Gallus gallus AGPAT3 (PlsC domain-containing protein)

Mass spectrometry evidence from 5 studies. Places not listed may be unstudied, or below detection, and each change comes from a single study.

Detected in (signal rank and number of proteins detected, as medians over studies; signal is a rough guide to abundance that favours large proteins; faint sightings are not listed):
liver; no. 1100 of 3300 (2 studies, 710 to 1600)
chondrogenic micromass culture; no. 1800 of 5900 (1 study)
brain; no. 1900 of 6300 (1 study)

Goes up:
chondrogenic micromass cultures from chicken embryonic limb bud chondroprogenitor cells | day 6 vs day 1 of chondrogenic culture | 1.6-fold (n=3)

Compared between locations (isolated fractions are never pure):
Gallus gallus embryo cells | migrasomes (collagen) vs cell body | 3.9-fold higher (n=3)